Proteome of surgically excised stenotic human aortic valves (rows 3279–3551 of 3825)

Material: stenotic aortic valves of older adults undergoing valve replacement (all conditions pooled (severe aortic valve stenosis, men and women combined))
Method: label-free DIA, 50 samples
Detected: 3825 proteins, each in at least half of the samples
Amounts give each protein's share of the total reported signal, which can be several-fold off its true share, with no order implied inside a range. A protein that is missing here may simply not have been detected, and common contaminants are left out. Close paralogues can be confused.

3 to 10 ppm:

| Gene name | Accession | Description |
| --- | --- | --- |
| ABR | Q12979 | Active breakpoint cluster region-related protein |
| AGK | Q53H12 | Acylglycerol kinase, mitochondrial |
| AGTRAP | Q6RW13 | Type-1 angiotensin II receptor-associated protein |
| ALDH1L1 | O75891 | Cytosolic 10-formyltetrahydrofolate dehydrogenase |
| ANKRD35 | Q8N283 | Ankyrin repeat domain-containing protein 35 |
| ARHGEF10 | O15013 | Rho guanine nucleotide exchange factor 10 |
| ARMC1 | Q9NVT9 | Armadillo repeat-containing protein 1 |
| ARRDC1 | Q8N5I2 | Arrestin domain-containing protein 1 |
| ATG5 | Q9H1Y0 | Autophagy protein 5 |
| ATXN2 | Q99700 | Ataxin-2 |
| BCS1L | Q9Y276 | Mitochondrial chaperone BCS1 |
| BICC1 | Q9H694 | Protein bicaudal C homolog 1 |
| BIN1 | O00499 | Myc box-dependent-interacting protein 1 |
| BORCS6 | Q96GS4 | BLOC-1-related complex subunit 6 |
| C11orf96 | Q7Z7L8 | Uncharacterized protein C11orf96 |
| C1QTNF5 | Q9BXJ0 | Complement C1q tumor necrosis factor-related protein 5 |
| CADM1 | Q9BY67 | Cell adhesion molecule 1 |
| CCDC8 | Q9H0W5 | Coiled-coil domain-containing protein 8 |
| CCZ1B/CCZ1 | P86790 | Vacuolar fusion protein CCZ1 homolog B |
| CD38 | P28907 | ADP-ribosyl cyclase/cyclic ADP-ribose hydrolase 1 |
| CDA | P32320 | Cytidine deaminase |
| CDC42EP4 | Q9H3Q1 | Cdc42 effector protein 4 |
| CDS2 | O95674 | Phosphatidate cytidylyltransferase 2 |
| CEP170 | Q5SW79 | Centrosomal protein of 170 kDa |
| CFAP20 | Q9Y6A4 | Cilia- and flagella-associated protein 20 |
| CGREF1 | Q99674 | Cell growth regulator with EF hand domain protein 1 |
| CHST3 | Q7LGC8 | Carbohydrate sulfotransferase 3 |
| CLASP2 | O75122 | CLIP-associating protein 2 |
| CLIC6 | Q96NY7 | Chloride intracellular channel protein 6 |
| CLIP2 | Q9UDT6 | CAP-Gly domain-containing linker protein 2 |
| COA6 | Q5JTJ3 | Cytochrome c oxidase assembly factor 6 homolog |
| COLEC10 | Q9Y6Z7 | Collectin-10 |
| CORO2B | Q9UQ03 | Coronin-2B |
| CPSF6 | Q16630 | Cleavage and polyadenylation specificity factor subunit 6 |
| CRELD1 | Q96HD1 | Protein disulfide isomerase CRELD1 |
| CTBP2 | P56545 | C-terminal-binding protein 2 |
| CUL3 | Q13618 | Cullin-3 |
| CUL4B | Q13620 | Cullin-4B |
| DBH | P09172 | Dopamine beta-hydroxylase |
| DIAPH2 | O60879 | Protein diaphanous homolog 2 |
| DNAJA1 | P31689 | DnaJ homolog subfamily A member 1 |
| DOCK1 | Q14185 | Dedicator of cytokinesis protein 1 |
| DTX3L | Q8TDB6 | E3 ubiquitin-protein ligase DTX3L |
| EFTUD2 | Q15029 | 116 kDa U5 small nuclear ribonucleoprotein component |
| EGFR | P00533 | Epidermal growth factor receptor |
| EIF2B3 | Q9NR50 | Translation initiation factor eIF2B subunit gamma |
| ELMO2 | Q96JJ3 | Engulfment and cell motility protein 2 |
| ERBB2 | P04626 | Receptor tyrosine-protein kinase erbB-2 |
| ERGIC2 | Q96RQ1 | Endoplasmic reticulum-Golgi intermediate compartment protein 2 |
| FGF2 | P09038 | Fibroblast growth factor 2 |
| FHIP2A | Q5W0V3 | FHF complex subunit HOOK interacting protein 2A |
| FILIP1L | Q4L180 | Filamin A-interacting protein 1-like |
| FUCA2 | Q9BTY2 | Plasma alpha-L-fucosidase |
| GABPA | Q06546 | GA-binding protein alpha chain |
| GGH | Q92820 | Gamma-glutamyl hydrolase |
| GNPNAT1 | Q96EK6 | Glucosamine 6-phosphate N-acetyltransferase |
| GOLGA7 | Q7Z5G4 | Golgin subfamily A member 7 |
| GOLT1B | Q9Y3E0 | Vesicle transport protein GOT1B |
| GOSR2 | O14653 | Golgi SNAP receptor complex member 2 |
| GP1BA | P07359 | Platelet glycoprotein Ib alpha chain |
| GSTM5 | P46439 | Glutathione S-transferase Mu 5 |
| GSTZ1 | O43708 | Maleylacetoacetate isomerase |
| GTF2I | P78347 | General transcription factor II-I |
| HACD3 | Q9P035 | Very-long-chain (3R)-3-hydroxyacyl-CoA dehydratase 3 |
| HCCS | P53701 | Holocytochrome c-type synthase |
| HDHD5 | Q9BXW7 | Haloacid dehalogenase-like hydrolase domain-containing 5 |
| HLA-DQA1 | P01909 | HLA class II histocompatibility antigen, DQ alpha 1 chain |
| HLA-DQB1 | P01920 | HLA class II histocompatibility antigen, DQ beta 1 chain |
| HPCAL1 | P37235 | Hippocalcin-like protein 1 |
| HSPB2 | Q16082 | Heat shock protein beta-2 |
| HYI | Q5T013 | Putative hydroxypyruvate isomerase |
| HYPK | Q9NX55 | Huntingtin-interacting protein K |
| IGHD | P01880 | Immunoglobulin heavy constant delta |
| IGHV1-24 | A0A0C4DH33 | Immunoglobulin heavy variable 1-24 |
| IGHV3-74/IGHV3-21/IGHV3-9/… | A0A0B4J1X5 | Immunoglobulin heavy variable 3-74 |
| IL34 | Q6ZMJ4 | Interleukin-34 |
| ILKAP | Q9H0C8 | Integrin-linked kinase-associated serine/threonine phosphatase 2C |
| IQSEC1 | Q6DN90 | IQ motif and SEC7 domain-containing protein 1 |
| IRAG1 | Q9Y6F6 | Inositol 1,4,5-triphosphate receptor associated 1 |
| IRF2BPL | Q9H1B7 | Probable E3 ubiquitin-protein ligase IRF2BPL |
| ITGB4 | P16144 | Integrin beta-4 |
| ITPR1 | Q14643 | Inositol 1,4,5-trisphosphate-gated calcium channel ITPR1 |
| JCAD | Q9P266 | Junctional cadherin 5-associated protein |
| KPNA1 | P52294 | Importin subunit alpha-5 |
| LEFTY1/LEFTY2 | O75610 | Left-right determination factor 1 |
| LLGL1 | Q15334 | Lethal(2) giant larvae protein homolog 1 |
| LPXN | O60711 | Leupaxin |
| LRRFIP2 | Q9Y608 | Leucine-rich repeat flightless-interacting protein 2 |
| LUC7L2 | Q9Y383 | Putative RNA-binding protein Luc7-like 2 |
| LUZP1 | Q86V48 | Leucine zipper protein 1 |
| MAD1L1 | Q9Y6D9 | Mitotic spindle assembly checkpoint protein MAD1 |
| MAN1A2 | O60476 | Mannosyl-oligosaccharide 1,2-alpha-mannosidase IB |
| MARCHF5 | Q9NX47 | E3 ubiquitin-protein ligase MARCHF5 |
| Mgu | P10746 | Uroporphyrinogen-III synthase |
| MPG | P29372 | DNA-3-methyladenine glycosylase |
| MRPL49 | Q13405 | Large ribosomal subunit protein mL49 |
| MRPL50 | Q8N5N7 | Large ribosomal subunit protein mL50 |
| MTR | Q99707 | Methionine synthase |
| MTX1 | Q13505 | Metaxin-1 |
| MYL6B | P14649 | Myosin light chain 6B |
| MYO1E | Q12965 | Unconventional myosin-Ie |
| MYO9B | Q13459 | Unconventional myosin-IXb |
| NCAM1 | P13591 | Neural cell adhesion molecule 1 |
| NDUFAF4 | Q9P032 | NADH dehydrogenase [ubiquinone] 1 alpha subcomplex assembly factor 4 |
| NEO1 | Q92859 | Neogenin |
| NISCH | Q9Y2I1 | Nischarin |
| NOP58 | Q9Y2X3 | Nucleolar protein 58 |
| NR2C2AP | Q86WQ0 | Nuclear receptor 2C2-associated protein |
| NSUN2 | Q08J23 | RNA cytosine C(5)-methyltransferase NSUN2 |
| NTMT1 | Q9BV86 | N-terminal Xaa-Pro-Lys N-methyltransferase 1 |
| NTN4 | Q9HB63 | Netrin-4 |
| NUDT2 | P50583 | Bis(5'-nucleosyl)-tetraphosphatase [asymmetrical] |
| NUDT9 | Q9BW91 | ADP-ribose pyrophosphatase, mitochondrial |
| NUP107 | P57740 | Nuclear pore complex protein Nup107 |
| NUP160 | Q12769 | Nuclear pore complex protein Nup160 |
| NUP205 | Q92621 | Nuclear pore complex protein Nup205 |
| NUP43 | Q8NFH3 | Nucleoporin Nup43 |
| PALS2 | Q9NZW5 | Protein PALS2 |
| PARP10 | Q53GL7 | Protein mono-ADP-ribosyltransferase PARP10 |
| PARP14 | Q460N5 | Protein mono-ADP-ribosyltransferase PARP14 |
| PBXIP1 | Q96AQ6 | Pre-B-cell leukemia transcription factor-interacting protein 1 |
| PCDH1 | Q08174 | Protocadherin-1 |
| PDE5A | O76074 | cGMP-specific 3',5'-cyclic phosphodiesterase |
| PDGFRA | P16234 | Platelet-derived growth factor receptor alpha |
| PDZD11 | Q5EBL8 | PDZ domain-containing protein 11 |
| PIK3IP1 | Q96FE7 | Phosphoinositide-3-kinase-interacting protein 1 |
| PIK3R4 | Q99570 | Phosphoinositide 3-kinase regulatory subunit 4 |
| PIP4K2B | P78356 | Phosphatidylinositol 5-phosphate 4-kinase type-2 beta |
| PIP4K2C | Q8TBX8 | Phosphatidylinositol 5-phosphate 4-kinase type-2 gamma |
| PIP4P2 | Q8N4L2 | Type 2 phosphatidylinositol 4,5-bisphosphate 4-phosphatase |
| PKD2 | Q13563 | Polycystin-2 |
| PKN1 | Q16512 | Serine/threonine-protein kinase N1 |
| PLA1A | Q53H76 | Phospholipase A1 member A |
| PLAC9 | Q5JTB6 | Placenta-specific protein 9 |
| PLIN1 | O60240 | Perilipin-1 |
| PLSCR3 | Q9NRY6 | Phospholipid scramblase 3 |
| PLXNA1 | Q9UIW2 | Plexin-A1 |
| PM20D2 | Q8IYS1 | Xaa-Arg dipeptidase |
| PPP1R13L | Q8WUF5 | RelA-associated inhibitor |
| PPP1R2 | P41236 | Protein phosphatase inhibitor 2 |
| PRKAR2B | P31323 | cAMP-dependent protein kinase type II-beta regulatory subunit |
| PRKCA | P17252 | Protein kinase C alpha type |
| PRKD1 | Q15139 | Serine/threonine-protein kinase D1 |
| PRRC2C | Q9Y520 | Protein PRRC2C |
| PRTFDC1 | Q9NRG1 | Phosphoribosyltransferase domain-containing protein 1 |
| PSMG1 | O95456 | Proteasome assembly chaperone 1 |
| PTDSS2 | Q9BVG9 | Phosphatidylserine synthase 2 |
| PURB | Q96QR8 | Transcriptional regulator protein Pur-beta |
| QPRT | Q15274 | Nicotinate-nucleotide pyrophosphorylase [carboxylating] |
| RAB6B | Q9NRW1 | Ras-related protein Rab-6B |
| RABAC1 | Q9UI14 | Prenylated Rab acceptor protein 1 |
| RABGEF1 | Q9UJ41 | Rab5 GDP/GTP exchange factor |
| RABL6 | Q3YEC7 | Rab-like protein 6 |
| RASA1 | P20936 | Ras GTPase-activating protein 1 |
| RASA3 | Q14644 | Ras GTPase-activating protein 3 |
| RBCK1 | Q9BYM8 | RanBP-type and C3HC4-type zinc finger-containing protein 1 |
| RHOT1 | Q8IXI2 | Mitochondrial Rho GTPase 1 |
| RHOT2 | Q8IXI1 | Mitochondrial Rho GTPase 2 |
| RIC8B/RIC8A | Q9NVN3 | Chaperone Ric-8B |
| RIGI | O95786 | Antiviral innate immune response receptor RIG-I |
| RNASEH2A | O75792 | Ribonuclease H2 subunit A |
| RNF170 | Q96K19 | E3 ubiquitin-protein ligase RNF170 |
| RNMT | O43148 | mRNA cap guanine-N(7) methyltransferase |
| SART3 | Q15020 | Spliceosome associated factor 3, U4/U6 recycling protein |
| SCRIB | Q14160 | Protein scribble homolog |
| SDSL | Q96GA7 | Serine dehydratase-like |
| SEC23B | Q15437 | Protein transport protein Sec23B |
| SEC24B | O95487 | Protein transport protein Sec24B |
| SEC63 | Q9UGP8 | Translocation protein SEC63 homolog |
| SEH1L | Q96EE3 | Nucleoporin SEH1 |
| SELENOH | Q8IZQ5 | Selenoprotein H |
| SELENOS | Q9BQE4 | Selenoprotein S |
| SERPINB8 | P50452 | Serpin B8 |
| SF3A3 | Q12874 | Splicing factor 3A subunit 3 |
| SH3BP1/BARGIN | Q9Y3L3 | SH3 domain-binding protein 1 |
| SLC17A5 | Q9NRA2 | Sialin |
| SLC35A4 | L0R6Q1 | SLC35A4 upstream open reading frame protein |
| SLCO2B1 | O94956 | Solute carrier organic anion transporter family member 2B1 |
| SLITRK4 | Q8IW52 | SLIT and NTRK-like protein 4 |
| SMC3 | Q9UQE7 | Structural maintenance of chromosomes protein 3 |
| SNRNP200 | O75643 | U5 small nuclear ribonucleoprotein 200 kDa helicase |
| SPRYD7 | Q5W111 | SPRY domain-containing protein 7 |
| SPTLC2 | O15270 | Serine palmitoyltransferase 2 |
| SRPRA | P08240 | Signal recognition particle receptor subunit alpha |
| SRR | Q9GZT4 | Serine racemase |
| STX18 | Q9P2W9 | Syntaxin-18 |
| SVEP1 | Q4LDE5 | Sushi, von Willebrand factor type A, EGF and pentraxin domain-containing protein 1 |
| TBC1D24 | Q9ULP9 | TBC1 domain family member 24 |
| TFCP2 | Q12800 | Alpha-globin transcription factor CP2 |
| TGFBR2 | P37173 | TGF-beta receptor type-2 |
| TNFAIP8 | O95379 | Tumor necrosis factor alpha-induced protein 8 |
| TOMM34 | Q15785 | Mitochondrial import receptor subunit TOM34 |
| TOR1A | O14656 | Torsin-1A |
| TRIM22 | Q8IYM9 | E3 ubiquitin-protein ligase TRIM22 |
| TSPAN14 | Q8NG11 | Tetraspanin-14 |
| TSPAN9 | O75954 | Tetraspanin-9 |
| TTC9 | Q92623 | Tetratricopeptide repeat protein 9A |
| UBE2D1/UBE2D4 | P51668 | Ubiquitin-conjugating enzyme E2 D1 |
| UBE2G2 | P60604 | Ubiquitin-conjugating enzyme E2 G2 |
| UBR4 | Q5T4S7 | E3 ubiquitin-protein ligase UBR4 |
| UNC45A | Q9H3U1 | Protein unc-45 homolog A |
| VPS26C | O14972 | Vacuolar protein sorting-associated protein 26C |
| VPS35L | Q7Z3J2 | VPS35 endosomal protein-sorting factor-like |
| VPS36 | Q86VN1 | Vacuolar protein-sorting-associated protein 36 |
| VPS4A | Q9UN37 | Vacuolar protein sorting-associated protein 4A |
| WAS | P42768 | Actin nucleation-promoting factor WAS |
| WASHC5 | Q12768 | WASH complex subunit 5 |
| WDR13 | Q9H1Z4 | WD repeat-containing protein 13 |
| WNT11 | O96014 | Protein Wnt-11 |
| XPNPEP2 | O43895 | Xaa-Pro aminopeptidase 2 |
| YTHDF3 | Q7Z739 | YTH domain-containing family protein 3 |
| ZC2HC1A | Q96GY0 | Zinc finger C2HC domain-containing protein 1A |
| ZFYVE16 | Q7Z3T8 | Zinc finger FYVE domain-containing protein 16 |

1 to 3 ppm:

| Gene | Accession | Protein |
| --- | --- | --- |
| ALDH3A1 | P30838 | Aldehyde dehydrogenase, dimeric NADP-preferring |
| ANKMY2 | Q8IV38 | Ankyrin repeat and MYND domain-containing protein 2 |
| ARHGEF6 | Q15052 | Rho guanine nucleotide exchange factor 6 |
| ATAD3A | Q9NVI7 | ATPase family AAA domain-containing protein 3A |
| ATP2A3 | Q93084 | Sarcoplasmic/endoplasmic reticulum calcium ATPase 3 |
| ATP2C1 | P98194 | Calcium-transporting ATPase type 2C member 1 |
| CALCRL | Q16602 | Calcitonin gene-related peptide type 1 receptor |
| CCDC91 | Q7Z6B0 | Coiled-coil domain-containing protein 91 |
| CCL21 | O00585 | C-C motif chemokine 21 |
| CDC42BPB | Q9Y5S2 | Serine/threonine-protein kinase MRCK beta |
| CGNL1 | Q0VF96 | Cingulin-like protein 1 |
| CNOT1 | A5YKK6 | CCR4-NOT transcription complex subunit 1 |
| CRADD | P78560 | Death domain-containing protein CRADD |
| CRTC1 | Q6UUV9 | CREB-regulated transcription coactivator 1 |
| CYRIA | Q9H0Q0 | CYFIP-related Rac1 interactor A |
| CYTL1 | Q9NRR1 | Cytokine-like protein 1 |
| DCTPP1 | Q9H773 | dCTP pyrophosphatase 1 |
| DST | Q03001 | Dystonin |
| DYNLT1 | P63172 | Dynein light chain Tctex-type 1 |
| EPHA3 | P29320 | Ephrin type-A receptor 3 |
| EPN2 | O95208 | Epsin-2 |
| ESAM | Q96AP7 | Endothelial cell-selective adhesion molecule |
| FHOD1 | Q9Y613 | FH1/FH2 domain-containing protein 1 |
| FNTB | P49356 | Protein farnesyltransferase subunit beta |
| HSD17B8 | Q92506 | (3R)-3-hydroxyacyl-CoA dehydrogenase |
| KRTDAP | P60985 | Keratinocyte differentiation-associated protein |
| LACTB | P83111 | Serine beta-lactamase-like protein LACTB, mitochondrial |
| LRBA | P50851 | Lipopolysaccharide-responsive and beige-like anchor protein |
| MYO5A | Q9Y4I1 | Unconventional myosin-Va |
| MYO6 | Q9UM54 | Unconventional myosin-VI |
| MZT2B/MZT2A | Q6NZ67 | Mitotic-spindle organizing protein 2B |
| NADSYN1 | Q6IA69 | Glutamine-dependent NAD(+) synthetase |
| NCDN | Q9UBB6 | Neurochondrin |
| NCF1B/NCF1/NCF1C | A6NI72 | Putative neutrophil cytosol factor 1B |
| NTN1 | O95631 | Netrin-1 |
| NUP88 | Q99567 | Nuclear pore complex protein Nup88 |
| OSBPL8 | Q9BZF1 | Oxysterol-binding protein-related protein 8 |
| OTUD6B | Q8N6M0 | Deubiquitinase OTUD6B |
| PALD1 | Q9ULE6 | Paladin |
| PDK3 | Q15120 | [Pyruvate dehydrogenase (acetyl-transferring)] kinase isozyme 3, mitochondrial |
| PDXDC1 | Q6P996 | Pyridoxal-dependent decarboxylase domain-containing protein 1 |
| POLR2I | P36954 | DNA-directed RNA polymerase II subunit RPB9 |
| PPP1R21 | Q6ZMI0 | Protein phosphatase 1 regulatory subunit 21 |
| PRKAB1 | Q9Y478 | 5'-AMP-activated protein kinase subunit beta-1 |
| RAE1 | P78406 | mRNA export factor RAE1 |
| RNF31 | Q96EP0 | E3 ubiquitin-protein ligase RNF31 |
| RPRD1B | Q9NQG5 | Regulation of nuclear pre-mRNA domain-containing protein 1B |
| SARS2 | Q9NP81 | Serine--tRNA ligase, mitochondrial |
| SEPTIN5 | Q99719 | Septin-5 |
| SMAD3 | P84022 | Mothers against decapentaplegic homolog 3 |
| SMTN | P53814 | Smoothelin |
| SRP72 | O76094 | Signal recognition particle subunit SRP72 |
| TAPBPL | Q9BX59 | Tapasin-related protein |
| TMEM106B | Q9NUM4 | Transmembrane protein 106B |
| TMEM120A | Q9BXJ8 | Transmembrane protein 120A |
| TPMT | P51580 | Thiopurine S-methyltransferase |
| TRAPPC1 | Q9Y5R8 | Trafficking protein particle complex subunit 1 |
| TRIM2 | Q9C040 | Tripartite motif-containing protein 2 |
| USE1 | Q9NZ43 | Vesicle transport protein USE1 |
| VPS18 | Q9P253 | Vacuolar protein sorting-associated protein 18 homolog |